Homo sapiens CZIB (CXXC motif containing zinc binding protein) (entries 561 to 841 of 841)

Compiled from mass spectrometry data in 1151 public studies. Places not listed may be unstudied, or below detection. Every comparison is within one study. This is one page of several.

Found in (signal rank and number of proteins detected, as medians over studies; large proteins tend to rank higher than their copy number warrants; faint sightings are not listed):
* SK-N-SH cells (Homo sapiens with West Nile virus)	#1800 of 3200 (1 study)
* iPSC-derived cardiac cells	#2700 of 6800 (1 study)
* gingival crevicular fluid (Homo sapiens with microbial community)	#1600 of 2500 (1 study)
* PL45 cells	#1600 of 2500 (1 study)
* MRC-5 cells	#2200 of 4700 (2 studies, 2100 to 2300)
* paraganglioma	#1900 of 3500 (1 study)
* CD8+ T cells	#1700 of 2600 (1 study)
* RKO cells	#2700 of 7000 (5 studies, 2200 to 3900)
* olfactory mucosa	#1900 of 3300 (1 study)
* SW48 cells	#1900 of 3400 (1 study)
* SK-N-SH cells (Homo sapiens with Japanese encephalitis virus)	#1800 of 3200 (1 study)
* myoblasts (Homo sapiens with Zika virus)	#1900 of 3300 (1 study)
* pancreatic neuroendocrine neoplasm	#2700 of 7000 (1 study)
* T2 cells	#2200 of 4700 (1 study)
* A673 cells	#2600 of 6300 (1 study)
* SU.86.86 cells	#2900 of 7900 (1 study)
* TIG-3 cells	#2700 of 6700 (1 study)
* midbrain organoids	#2200 of 4400 (2 studies, 1400 to 2900)
* HFFF-TERT fibroblasts (Homo sapiens with human cytomegalovirus)	#2800 of 7300 (1 study)
* OVSAHO cells	#2300 of 5000 (1 study)
* temporal artery	#2100 of 4200 (1 study)
* sensorimotor cortex	#1900 of 3200 (1 study)
* brainstem	#2100 of 4000 (1 study)
* HFFF-TERT fibroblasts	#2800 of 6900 (2 studies, 2000 to 3600)
* A375R cells	#2500 of 5600 (1 study)
* DKFZ-BT40 cells	#2500 of 5600 (1 study)
* WI-38 cells	#1700 of 2500 (1 study)
* MDA-MB-468 cells	#2500 of 5600 (5 studies, 1500 to 3900)
* Ishikawa cells	#2500 of 5400 (2 studies, 1600 to 3300)
* iPS cells	#2200 of 4300 (3 studies, 1600 to 2300)
* iPSC-derived endothelial cells	#2800 of 6700 (1 study)
* SK-N-SH cells	#1900 of 3300 (1 study)
* acute myeloid leukemia cells	#2200 of 4300 (1 study)
* stratum corneum	#2000 of 3500 (1 study)
* HFFF-TERT fibroblasts (Homo sapiens with Vaccinia virus)	#2800 of 6900 (2 studies, 2100 to 3500)
* RC-K8 cells	#3000 of 7800 (1 study)
* GSC456 glioblastoma stem cells	#2800 of 7000 (1 study)
* RD cells (Homo sapiens with Enterovirus A71)	#1700 of 2600 (1 study)
* intermediate monocytes	#2200 of 4100 (1 study)
* tumor	#2700 of 6200 (1 study)
* myocardium	#1800 of 2800 (1 study)
* LM2 cells	#2900 of 7400 (1 study)
* colorectal adenoma	#2500 of 5200 (2 studies, 1700 to 3200)
* ChiPS4 cells	#2100 of 3900 (1 study)
* H226 cells	#1900 of 3100 (1 study)
* NCI-H2030 cells	#2600 of 5600 (2 studies, 1800 to 3400)
* LM3 cells	#2500 of 5300 (1 study)
* astrocytes (Homo sapiens with Severe acute respiratory syndrome coronavirus 2)	#2600 of 5600 (1 study)
* SK-HEP-1 cells	#2100 of 3600 (1 study)
* enteroids	#2800 of 6300 (1 study)
* MelJuSo cells	#2500 of 5000 (2 studies, 2000 to 3000)
* KBM-7 cells	#3000 of 7500 (1 study)
* glioblastoma cells	#3000 of 7200 (3 studies, 1100 to 3000)
* HFFF-TERT fibroblasts (Homo sapiens with Human betaherpesvirus 5)	#2900 of 7000 (2 studies, 2800 to 3100)
* Burkitt lymphoma tumor	#2500 of 4900 (1 study)
* colon goblet cells	#2900 of 6800 (1 study)
* WPMY-1 cells	#2000 of 3100 (1 study)
* astrocytes (Homo sapiens with Human immunodeficiency virus 1 with Severe acute respiratory syndrome coronavirus 2)	#2700 of 5600 (1 study)
* trophoblast stem cells	#2600 of 5200 (2 studies, 2300 to 3000)
* Tig120 fibroblasts	#2100 of 3500 (1 study)
* CD4+ CAR-T cells	#2600 of 5100 (1 study)
* urothelial cells	#3200 of 7500 (1 study)
* A549 cells (Homo sapiens with Influenza B virus)	#2700 of 5300 (1 study)
* podocytes	#2000 of 2900 (1 study)
* DKFZ-BT66 cells	#2800 of 5700 (1 study)
* Huh7 cells (Homo sapiens with MERS coronavirus)	#3100 of 6900 (1 study)
* BT-549 cells	#2800 of 5900 (4 studies, 2000 to 3700)
* NCI-H23 cells	#2700 of 5400 (2 studies, 1300 to 4200)
* kidney	#2200 of 3600 (6 studies, 1300 to 3500)
* transplanted colon organoids	#2600 of 4700 (1 study)
* colon organoids	#2200 of 3300 (3 studies, 790 to 3200)
* TEX cells	#3100 of 6800 (1 study)
* urothelial cells (Homo sapiens with BK polyomavirus)	#3300 of 7500 (1 study)
* BE(2)-C cells	#3200 of 7400 (1 study)
* liver sinusoidal endothelial cells	#3100 of 6800 (1 study)
* white matter	#2800 of 5200 (2 studies, 1200 to 4300)
* THP-1 macrophages (Homo sapiens with Vaccinia virus)	#3200 of 7200 (1 study)
* jejunal enteroids	#3100 of 6700 (1 study)
* GP2d cells	#3000 of 6200 (1 study)
* 22Rv1 cells	#2800 of 5200 (5 studies, 1300 to 4900)
* cancer cell lines	#3200 of 6900 (2 studies, 3000 to 3300)
* IGROV1 cells	#2800 of 5200 (1 study)
* Caco-2 cells	#2800 of 5200 (5 studies, 1200 to 4600)
* AGS cells	#2800 of 5300 (3 studies, 2300 to 2800)
* OECM-1 cells	#3100 of 6700 (1 study)
* SEM cells	#3500 of 8100 (1 study)
* OE19 cells	#2200 of 3200 (1 study)
* induced hepatocytes	#3000 of 5900 (1 study)
* NCI-H838 cells	#2200 of 3100 (1 study)
* SNU-C5 cells (Homo sapiens with Escherichia coli)	#3700 of 9100 (1 study)
* Caki-2 cells	#2200 of 3300 (1 study)
* PEO1 cells	#3100 of 6300 (1 study)
* hepatocyte-like cells	#2200 of 3300 (1 study)
* NCI-H929 cells	#3600 of 8500 (1 study)
* prostate cancer cells	#3600 of 8400 (2 studies, 2300 to 4900)
* AsPC-1 cells	#2500 of 4000 (3 studies, 1700 to 2700)
* Purkinje cells	#2300 of 3400 (1 study)
* MDA-MB-415 cells	#2500 of 4000 (1 study)
* intestinal epithelial cell monolayers	#2900 of 5500 (1 study)
* honeycomb cyst airway	#2400 of 3500 (1 study)
* organotypic epidermis	#3300 of 6700 (1 study)
* cultured cancer cells	#3600 of 8300 (1 study)
* MEL202 R625G-DEG cells	#3500 of 7900 (1 study)
* diffuse intrinsic pontine glioma cells	#2300 of 3300 (1 study)
* jejunal mucosa	#3200 of 6400 (1 study)
* SNU-C5 cells	#3600 of 8000 (1 study)
* Caco-2 cells (Homo sapiens with Severe acute respiratory syndrome coronavirus 2)	#2800 of 4900 (3 studies, 2100 to 4700)
* BT-20 cells	#3100 of 6000 (2 studies, 1700 to 4600)
* naive pluripotent stem cells	#2700 of 4300 (1 study)
* hippocampal graft (Homo sapiens with Mus musculus)	#3600 of 7600 (1 study)
* NCI-H660 cells	#4100 of 9500 (1 study)
* entorhinal cortex	#2900 of 4800 (1 study)
* pelvis bone marrow	#3100 of 5500 (1 study)
* SK-N-BE(2) cells (Homo sapiens with Human alphaherpesvirus 3)	#3100 of 5600 (1 study)
* Calu-3 cells (Homo sapiens with Severe acute respiratory syndrome coronavirus 2)	#3700 of 7400 (3 studies, 2600 to 4700)
* HFF-1 cells (Homo sapiens with Human betaherpesvirus 5)	#3000 of 5100 (1 study)
* 1BR3-hTERT cells	#3700 of 7400 (1 study)
* urothelial tumoroids	#2600 of 3800 (1 study)
* Calu-3 cells	#3700 of 7400 (2 studies, 2500 to 4900)
* C-28/I2 cells	#2700 of 3800 (1 study)
* HMC3 cells	#3900 of 8100 (2 studies, 3600 to 4200)
* bladder cancer cell lines	#3000 of 4900 (1 study)
* A549 cells (Homo sapiens with Simian adenovirus Y25 with Severe acute respiratory syndrome coronavirus 2)	#3500 of 6400 (1 study)
* craniopharyngioma	#3200 of 5300 (1 study)
* metastatic pancreatic ductal adenocarcinoma tumor	#3700 of 7000 (1 study)
* KM12C cells	#3700 of 6800 (1 study)
* Flp-In T-REx 293 cells	#4100 of 8300 (1 study)
* SCaBER cells	#3500 of 5400 (1 study)
* K029A cells	#4000 of 6600 (1 study)
* Mast97 cells	#4600 of 8700 (1 study)
* KCNR cells	#4700 of 8700 (1 study)
* OV231 cells	#4300 of 7200 (1 study)
* Hep3B2.1-7 cells	#4200 of 6600 (1 study)
* fibroblasts (Homo sapiens with Human betaherpesvirus 5)	#4300 of 6900 (1 study)
* SNU-423 cells	#4400 of 6600 (1 study)
* patient-derived tumoroids	#4500 of 6600 (1 study)
* hepatic stellate cells	#4500 of 6400 (1 study)
* valve interstitial cells	#4900 of 7600 (1 study)
* D283 Med cells	#5600 of 9600 (1 study)
* MAST109 cells	#5500 of 8700 (1 study)

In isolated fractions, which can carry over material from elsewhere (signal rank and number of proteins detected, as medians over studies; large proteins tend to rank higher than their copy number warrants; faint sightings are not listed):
* SW480 cells, culture medium	#310 of 5100 (1 study)
* LS1034 cells, culture medium	#430 of 5700 (1 study)
* MCF-7 cells, culture medium	#160 of 580 (1 study)
* MDA-MB-231 cells, cytosol	#470 of 4200 (1 study)
* HEK293F cells, cytosol	#430 of 2900 (1 study)
* HEK293F cells, cytoplasm	#730 of 5700 (1 study)
* IMR-90 cells, soluble fraction	#850 of 7100 (1 study)
* BxPC-3 cells, culture medium	#530 of 2600 (1 study)
* fibroblasts, cytosol	#840 of 6100 (1 study)
* THP-1 cells, culture medium	#480 of 2000 (1 study)
* fibroblasts, cytosol (Homo sapiens with Murine respirovirus)	#870 of 5900 (1 study)
* bone marrow mesenchymal stromal cells, culture medium	#520 of 1900 (1 study)
* pancreatic ductal adenocarcinoma cells, secretome	#670 of 3100 (1 study)
* retina, lysis buffer extract	#830 of 4400 (1 study)
* MDA-MB-231 cells, culture medium	#700 of 3000 (1 study)
* glioblastoma cells, culture medium	#660 of 2300 (1 study)
* dental pulp stem cells, culture medium	#680 of 2300 (1 study)
* myotubes, culture medium	#710 of 2500 (1 study)
* iPSC-derived astrocytes, culture medium	#800 of 3100 (1 study)
* lung cancer cell lines, culture medium	#1100 of 4100 (1 study)
* cancer-associated fibroblasts, culture medium	#1100 of 4100 (1 study)
* hippocampus, lysis buffer extract	#1100 of 4300 (1 study)
* HEK293 cells, cytosol	#1000 of 3500 (1 study)
* BLaER1 cells, chromatin	#1200 of 4800 (1 study)
* colorectal cancer cell lines, culture medium	#1100 of 4100 (1 study)
* HBEC34-KT cells, culture medium	#1300 of 5000 (1 study)
* neuroblastoma xenograft, plasma membrane	#1200 of 4000 (1 study)
* engineered vascular tissue, soluble extract	#1700 of 8100 (1 study)
* engineered vascular tissue, ECM-enriched extract (guanidine)	#1700 of 7800 (1 study)
* Jurkat cells, extracellular vesicles	#1300 of 4600 (1 study)
* foreskin fibroblasts, cytoplasm	#1600 of 5900 (1 study)

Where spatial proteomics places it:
* cytosol	U2OS cells, Flp-In 293 cells, HEK293 cells, SGBS adipocytes, iNeurons, iPSC-CMs, CFBE41o- cells, A549 cells

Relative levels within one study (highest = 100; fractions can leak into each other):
* haematopoietic and lymphoid cancer cell lines 100, stomach cancer cell lines 59, autonomic ganglia cancer cell lines 51, skin cancer cell lines 48, down to biliary tract cancer cell lines 23
* MDA-MB-157 cells 100, HCC1143 cells 87, MCF7 cells 80, HCC1419 cells 77, down to HCC38 cells 57
* SET-2 cells 100, HEL92.1.7 cells 88, OCI-AML3 cells 87, UT-7 cells 87, down to HL-60 cells 35
* Jurkat cells 100, SK-N-AS cells 92, HEK293T cells 63, CAL-33 cells 42
* SNU-387 cells 100, SNU-182 cells 83, HLE cells 68, HLF cells 63, down to HuH-1 cells 23
* LPS141 cells 100, K562 cells 72, Jurkat cells 67, SK-MEL-147 cells 58, down to NCI-H1975 cells 35
* SW1990 cells 100, PANC-1 cells 81, HPAC cells 40, AsPC-1 cells 36, down to Panc 10.05 cells 22
* SNU-387 cells 100, SNU-182 cells 83, HLE cells 69, HLF cells 63, down to HuH-1 cells 23
* GIN28 cells membranes 100, GIN8 cells membranes 56, astrocytes membranes 50, GIN31 cells membranes 45
* pancreatic stellate cells 100, PANC-1 cells 47, PANC-1 and stellate cell co-culture 47
* CaOV3 cells 100, KURAMOCHI cells 85, JHOC-5 cells 56, ES-2 cells 49, down to IGROV1 cells 28
* fractions of neural stem cells: cytosol 100, whole 79, nucleus 29
* fractions of HEK293T cells: whole 100, microsomes 77, REEP5-positive ER membrane vesicles 44

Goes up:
* human A673 Ewing sarcoma cells with doxycycline-inducible EWSR1-FLI1 shRNA; doxycycline-induced EWSR1-FLI1 knockdown vs untreated: 1.7× (n=3)
* blood plasma fractions of elderly patients after depletion of abundant proteins; activated platelet-rich plasma vs platelet-poor plasma: 3.7× (n=32)
* primary normal human bronchial epithelial cells (NHBE) grown in culture; DZNep vs vehicle, mock-infected: 1.6× (n=6)
* human cerebral organoids derived from stem cells; day 70 vs day 0 of differentiation: 1.3× (n=4)
* human cerebral organoids derived from stem cells; day 120 vs day 0 of differentiation: 1.3× (n=4)
* cultured human cells (FamC set); Torin vs DMSO: 1.4× (n=4)
* embryoid bodies differentiated from human H9 embryonic stem cells vs human H9 embryonic stem cells; embryoid body differentiation vs undifferentiated stem cells: 1.4× (n=3)
* human HEK293 cells; ATP5F1B knockout vs wild type: 1.8× (n=3)
* hepatic progenitor cells (day 9 of differentiation) derived from human embryonic stem cells; HNF4A DNA-binding domain deletion vs wild type, at day 9: 1.8× (n=4)
* human imBMEP-A immortalized bone marrow erythroid progenitor cells; day 7 vs day 0 of differentiation: 2.5× (n=8)
* H9 human embryonic stem cells differentiating into induced neurons by NGN2 induction; day 4 vs day 0 of neuronal differentiation: 1.3× (n=2)
* H9 human embryonic stem cells differentiating into induced neurons by NGN2 induction; day 8 vs day 0 of neuronal differentiation: 1.5× (n=2)
* H9 human embryonic stem cells differentiating into induced neurons by NGN2 induction; day 10 vs day 0 of neuronal differentiation: 1.4× (n=2)
* H9 human embryonic stem cells differentiating into induced neurons by NGN2 induction; day 12 vs day 0 of neuronal differentiation: 1.3× (n=2)
* human KOLF2.1J iPSCs differentiated into neurons in culture; day 10 of neuronal differentiation vs undifferentiated iPSCs: 1.6× (n=5)
* lysosomes isolated by Lyso-IP from human K562 CRISPRi cells (total lysosomal extract); ATP6V1E1 knockdown vs non-targeting control: 1.6× (n=3)
* human LNCaP prostate cancer cells vs human RWPE-1 benign prostate epithelial cells; LNCaP prostate cancer cells vs benign RWPE-1 cells, both in MEM: 1.6× (n=3)
* human MCF7 breast cancer cells; long-term estrogen-deprived (LTED) vs parental, both serum-starved and unstimulated: 1.6× (n=3)
* human MCF7 breast cancer cells; long-term estrogen-deprived (LTED) cells in their own estrogen-free medium vs parental cells in normal medium: 1.6× (n=3)
* human MCF7 breast cancer cells; long-term estrogen deprivation vs parental regular medium: 1.5× (n=3)
* human MDA-MB-231 breast cancer cells vs human MCF-10A breast epithelial cells; MDA-MB-231 triple-negative breast cancer cells vs non-tumorigenic MCF-10A cells: 2.9× (n=9)
* 3D neural stem cell spheroids derived from human SBAD2 iPSCs by neural induction vs human SBAD2 induced pluripotent stem cells; day 21 neural stem cells vs day 0 iPSCs: 1.8× (n=5)
* hSYN1::dTomato-positive cells FACS-sorted from telencephalic organoids grown from human H9 dual reporter stem cells; day 120 vs day 40 in hSYN1::dTomato+ neurons: 1.5× (n=3)
* formalin-fixed paraffin-embedded pancreas tissue from people; acinar cell carcinoma vs normal: 2× (n=9)
* formalin-fixed paraffin-embedded pancreas tissue from people; pancreatoblastoma vs normal: 2.6× (n=9)
* formalin-fixed paraffin-embedded pancreas tissue from people; pancreatic ductal adenocarcinoma vs normal: 1.5× (n=9)
* human PC3 prostate cancer cells vs human RWPE-1 benign prostate epithelial cells; PC3 prostate cancer cells vs benign RWPE-1 cells, both in MEM: 1.6× (n=3)
* human POE Ewing sarcoma cells with doxycycline-inducible EWSR1-FLI1 shRNA; doxycycline-induced EWSR1-FLI1 knockdown vs untreated: 1.5× (n=3)
* human RD embryonal rhabdomyosarcoma cells; STAU1 knockdown vs control: 2.5× (n=3)
* human ReNcell neural stem cells differentiated into neurons; day 8 vs day 0 of neuronal induction, 2D culture: 1.5× (n=2)
* human SH-SY5Y neuroblastoma cells; differentiated vs undifferentiated, wild type: 1.7× (n=3)
* sonicate fluid from arthroplasty components removed at revision surgery from people; periprosthetic joint infection vs non-infectious arthroplasty failure: 1.8× (n=24)
* laser-microdissected grey matter of temporal cortex from human post-mortem brain; semantic dementia vs non-demented controls: 2.7× (n=22)
* post-mortem middle temporal lobe grey matter from human donors; early-onset Alzheimer's disease vs age-matched cognitively unimpaired younger controls: 2.2× (n=11)
* post-mortem middle temporal lobe grey matter from human donors; late-onset Alzheimer's disease vs age-matched cognitively unimpaired older controls: 1.8× (n=31)
* urine of adult people; CKD stage 5 vs CKD stage 1: 4.7× (n=9)
* tissue-engineered human veins; reconditioning with whole blood vs decellularized: 1.5× (n=15)

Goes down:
* primary B cells isolated from human peripheral blood and cultured; EBV infection (2 days) vs uninfected: 1.4× (n=3)
* primary B cells isolated from human peripheral blood and cultured; EBV infection (4 days) vs uninfected: 1.7× (n=3)
* primary B cells isolated from human peripheral blood and cultured; EBV infection (7 days) vs uninfected: 1.7× (n=3)
* primary B cells isolated from human peripheral blood and cultured; EBV infection (14 days) vs uninfected: 1.8× (n=3)
* primary B cells isolated from human peripheral blood and cultured; EBV infection (28 days) vs uninfected: 1.8× (n=3)
* colorectal adenocarcinoma tissue of colorectal cancer patients vs colonic mucosa of colorectal cancer patients; colorectal adenocarcinoma vs matched benign colonic mucosa: 1.5× (n=15)
* 10-week cortical organoids differentiated from human induced pluripotent stem cells vs human induced pluripotent stem cells (UCLiOO017-A-1 line); cortical organoids (BrainPhys medium) vs undifferentiated iPSCs: 2.8× (n=3)
* human HEK293 cells; MRPS31 knockout vs wild type: 2× (n=4)
* human HEK293T cells; MG132 vs DMSO in complete medium: 1.6× (n=4)
* human HEK293T cells; MG132 vs DMSO in cysteine-free medium: 1.8× (n=4)
* human hematopoietic stem cells cultured ex vivo; day 11 vs day 7 of culture: 2.1× (n=4)
* human HFFF-TERT fibroblasts; MG132 (from 2 h after infection) vs no MG132, in vaccinia virus infection at 12 h: 1.3× (n=3)
* human hiPSC-derived Ngn2-induced neurons vs human hiPSCs; Ngn2-induced neurons (18 days) vs hiPSCs: 1.8× (n=2)
* day-12 induced neurons derived from human H9 embryonic stem cells; ATG12 knockout vs wild type: 1.4× (n=3)
* human iPSC-derived cells carrying doxycycline-inducible NGN2, cultured feeder-free; day 14 of neuronal induction vs undifferentiated iPSCs: 1.6× (n=3)
* infrarenal abdominal aorta tissue from human adults; aneurysm tissue without thrombus vs control aorta: 2.3× (n=5)
* human iPSC-derived cardiomyocytes; day 60 vs day 5 of maturation, cTnC D65A mutant: 4.4× (n=3)
* human NGN3-inducible iPSC-derived neurons (NGN3m line) differentiated in culture; day 5 vs day 0 of doxycycline-induced NGN3 differentiation: 1.6× (n=3)
* human NGN3-inducible iPSC-derived neurons (NGN3m line) differentiated in culture; day 5 vs day 3 of doxycycline-induced NGN3 differentiation: 2.2× (n=3)
* human Ff-I01 iPSCs differentiated into hepatocyte-like cells in 2D culture; day 4 of differentiation vs day 0 iPSCs: 1.5× (n=2)
* human Ff-I01 iPSCs differentiated into hepatocyte-like cells in 2D culture; day 7 of differentiation vs day 0 iPSCs: 2.4× (n=3)
* human Ff-I01 iPSCs differentiated into hepatocyte-like cells in 2D culture; day 9 of differentiation vs day 0 iPSCs: 2.3× (n=3)
* human Ff-I01 iPSCs differentiated into hepatocyte-like cells in 2D culture; day 11 of differentiation vs day 0 iPSCs: 2.5× (n=3); this study has 3 more such comparisons
* adjacent non-tumour kidney tissue from patients with chromophobe renal cell carcinoma; chromophobe renal cell carcinoma tumour vs adjacent healthy kidney tissue: 1.7× (n=10)
* immune cell-depleted cell pellets (tumor, hepatocyte and stromal cells) from liver tissue of patients with hepatocellular carcinoma; hepatocellular carcinoma tumor vs adjacent non-tumorous liver: 1.7× (n=29)
* human LX2 hepatic stellate cells; A-83-01 vs no inhibitor, both with TGFb: 1.6× (n=3)
* human PaTu-8902 pancreatic cancer cells; 500 nM brequinar (7 days) vs DMSO: 1.3× (n=3)
* bioprinted 3D vascularized placenta barrier tissue models made from primary human trophoblasts and stroma cells; late-stage vs early-stage model: 1.8× (n=3)
* human PSN1 pancreatic cancer cells; JNJ-64619178 plus indisulam (96 h) vs DMSO: 1.9× (n=8)
* human ReNcell neural stem cells differentiated into neurons; day 8 vs day 0 of neuronal induction, 3D culture: 1.3× (n=2)
* human ReNcell neural stem cells differentiated into neurons; day 18 vs day 0 of neuronal induction, 3D culture: 1.6× (n=2)
* human induced pluripotent stem cell-derived retinal pigment epithelium monolayers; 48 h after enzymatic dissociation vs undissociated monolayer: 1.3× (n=3)
* human THP-1 cells; Semliki Forest virus infection vs mock: 1.7× (n=4)
* human U-2 OS osteosarcoma cells; CPSF6 knockdown vs non-silencing control, both at 32 °C: 1.6× (n=4)
* human U-2 OS osteosarcoma cells; CPSF6 knockdown vs non-silencing control, both at 39 °C: 1.7× (n=4)

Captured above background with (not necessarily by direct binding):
* streptavidin pull-downs of biotinylated proteins from human A375 melanoma cells expressing TurboID-HMGB2 vs streptavidin pull-downs of biotinylated proteins from human A375 melanoma cells expressing nuclear-localized TurboID; TurboID-HMGB2 pull-down vs nuclear-localized TurboID control: 2.1× (n=3)
* human cerebrospinal fluid peptides in the flow-through of mixed-mode anion exchange glycopeptide enrichment; nanoparticle set A enrichment vs no nanoparticles: quantified only in Nanoparticle A (n=2)
* human cerebrospinal fluid peptides in the flow-through of mixed-mode anion exchange glycopeptide enrichment; nanoparticle set B enrichment vs no nanoparticles: quantified only in Nanoparticle B (n=2)
* acyl-biotin exchange streptavidin pull-downs from human HEK293 cells; hydroxylamine-treated (S-palmitoylated protein enrichment) vs no hydroxylamine control: quantified only in hydroxylamine (n=4)
* streptavidin pull-downs of cell-surface proximity-labelled human MEL562 melanoma cells; TLR7 probe vs IgG control: quantified only in TLR7 probe (n=3)

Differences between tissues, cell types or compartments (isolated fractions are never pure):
* Homo sapiens; embryonal carcinoma cells vs foreskin fibroblasts: 1.6× lower (n=3)
* guanidine-HCl extracts of thoracic aortic aneurysm tissue from patients; heparin cation exchange peak vs protein extract: 2.4× lower (n=4)
* Homo sapiens CD4+ T cells; nucleus vs cytosol, resting cells: 4.8× lower (n=3)
* Homo sapiens CD4+ T cells; membrane/organelle fraction vs cytosol, resting cells: 3.5× lower (n=3)
* cortical brain tissue of healthy adult humans; isolated cerebral vessels vs bulk cortical tissue: 4.1× lower (n=4)
* Homo sapiens cultured cells; nucleus vs cytoplasm in mock-infected cells: 5.4× lower (n=4)
* laser-capture microdissected formalin-fixed lung tissue from humans; fibroblastic foci vs IPF alveoli: 4.5× higher (n=12)
* Homo sapiens; fibroblasts vs iPSCs: 1.5× higher (n=3)
* Homo sapiens HEK293F cells; nuclear fraction vs cytoplasmic fraction: 9.1× lower (n=4)
* human HEK293T cells expressing cleavable epitope-tagged REEP5; microsomes vs cell lysate: 1.3× lower (n=3)
* Homo sapiens iPSC-derived cortical neurons; neurites vs somata, wild-type ZNF804A: 2.7× higher (n=5)
* Homo sapiens; KURAMOCHI vs OVSAHO cells: 2.2× higher (n=6)
* Homo sapiens; KURAMOCHI vs NIHOVCAR3 cells: 1.8× higher (n=6)
* human neural stem cells; nucleus vs whole cell input: 2.7× lower (n=4)
* human neural stem cells; nucleus vs cytosol: 3.4× lower (n=4)
* Homo sapiens; hSYN1::dTomato+ neurons vs SOX2::EGFP+ progenitors at day 40: 1.6× lower (n=3)
* Homo sapiens; stroma vs tumor epithelium: 1.8× higher (n=15)
* Homo sapiens; fibroblast-like synoviocytes vs mesenchymal stromal cells: 1.8× higher (n=5)
* Homo sapiens; whole adipose tissue vs stromal vascular fraction: 1.7× higher (n=7)